CNAG_06287 (Glutathione peroxidase) in Cryptococcus neoformans [J9VVN8]

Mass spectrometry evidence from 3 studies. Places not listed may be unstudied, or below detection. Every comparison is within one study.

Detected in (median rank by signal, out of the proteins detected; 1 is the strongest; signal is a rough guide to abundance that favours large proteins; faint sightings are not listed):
cultured cells: no. 470 of 2700 (3 studies, 150 to 480)

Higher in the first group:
DMEM at 37°C and 5% CO2 vs YPD at 30°C, wild type — Cryptococcus neoformans KN99 cells — 2.5x (n=4)

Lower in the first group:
latent isolate UgCl223 vs reference strain KN99α — Cryptococcus neoformans serotype A strains cultured in YPD broth — 14x (n=4)